# nrgB, Nitrogen regulatory PII-like protein in Bacillus subtilis

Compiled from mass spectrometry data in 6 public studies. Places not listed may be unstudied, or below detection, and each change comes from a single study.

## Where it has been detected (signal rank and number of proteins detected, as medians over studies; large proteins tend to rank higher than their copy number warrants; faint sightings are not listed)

pellicle biofilm: rank 720 of 2500 (1 study)
spores and germinating cells: rank 550 of 1500 (1 study)
cultured cells: rank 1200 of 1800 (3 studies, 690 to 1300)

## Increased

3% ethanol (60 min) vs untreated, in Bacillus subtilis PY79 wild-type cells: 6.4× (n=3)
3% ethanol (60 min) vs untreated, in stressosome deletion strain, in Bacillus subtilis PY79 cells with clean deletion of rsbRA-rsbS and all other stressosome components: 8.7× (n=3)
3% ethanol (60 min) vs untreated, in rsbRA/rsbS stop-codon strain, in Bacillus subtilis PY79 cells with stop codons in rsbRA and rsbS and deletion of other stressosome components: 6.9× (n=3)
60 min at 54 °C vs before heat shock, wild type, in Bacillus subtilis cultures grown in LB medium at 37 °C: 4× (n=3)
ymcA deletion vs wild type, before heat shock, in Bacillus subtilis cultures grown in LB medium at 37 °C: 3.4× (n=3)
transition phase vs late exponential phase, wild type, in Bacillus subtilis 168 cells grown in LB: 3.9× (n=4)
ymcA deletion vs wild type, late exponential phase, in Bacillus subtilis 168 cells grown in LB: 5.1× (n=4)
20 h vs 8 h of biofilm growth, in pellicle biofilm of Bacillus subtilis NCIB 3610: 2.6× (n=3)